# Caenorhabditis elegans acdh-10 Probable medium-chain specific acyl-CoA dehydrogenase 10, mitochondrial [Q22347]

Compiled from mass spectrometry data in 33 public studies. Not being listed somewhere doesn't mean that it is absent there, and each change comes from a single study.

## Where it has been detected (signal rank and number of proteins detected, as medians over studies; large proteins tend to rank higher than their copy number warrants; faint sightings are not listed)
- whole worm | no. 140 of 1400 (1 study)
- dauer larva | no. 230 of 3100 (1 study)
- L4 larva | no. 360 of 3800 (2 studies, 290 to 440)
- whole body | no. 470 of 4900 (10 studies, middle half 410 to 550)
- intestine | no. 330 of 2100 (1 study)
- larva | no. 420 of 3300 (1 study)
- whole animal | no. 590 of 4700 (4 studies, 560 to 640)
- gravid adult | no. 530 of 3400 (1 study)
- whole organism | no. 590 of 4100 (6 studies, 300 to 680)
- young adult | no. 630 of 3000 (4 studies, 350 to 890)
- embryo | no. 510 of 1900 (1 study)
- adult worm | no. 540 of 2100 (1 study)
- gonad | no. 1300 of 2500 (1 study)

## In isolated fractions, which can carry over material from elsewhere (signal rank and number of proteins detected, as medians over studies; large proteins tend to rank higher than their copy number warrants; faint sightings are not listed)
- whole-animal lysate, insoluble fraction | no. 210 of 2700 (1 study)
- whole animal, insoluble fraction | no. 460 of 3900 (1 study)
- whole-animal lysate, soluble fraction | no. 530 of 4000 (1 study)
- L4 larva, mitochondria | no. 860 of 5900 (1 study)
- whole animal, polysomes | no. 760 of 2900 (1 study)

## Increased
- single whole adult Caenorhabditis elegans worms; adult day 10 vs adult day 5: 1.6x (n=10)
- whole adult Caenorhabditis elegans worms fed E. coli HT115; adult day 12 vs adult day 2, both control RNAi: 1.6x (n=5)

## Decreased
- whole daf-2(e1370) mutant Caenorhabditis elegans larvae; L3 larvae (exiting dauer) vs dauer larvae: 2.1x (n=3)
- soluble fraction of lysate from non-synchronized hsp-17 deletion Caenorhabditis elegans heated at 37 °C; added Sip1 vs no added chaperone: 1.7x (n=4)
- whole adult Caenorhabditis elegans worms fed E. coli HT115; tif-1A RNAi vs control RNAi at adult day 12: 1.6x (n=5)

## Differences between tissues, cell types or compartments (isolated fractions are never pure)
- Caenorhabditis elegans; gonad vs intestine, single-worm tissue: 12x lower (n=6)
- Caenorhabditis elegans; gonad vs intestine, tissue pooled from five worms: 11x lower (n=4)
- Caenorhabditis elegans; gonad vs intestine: 13x lower (n=3)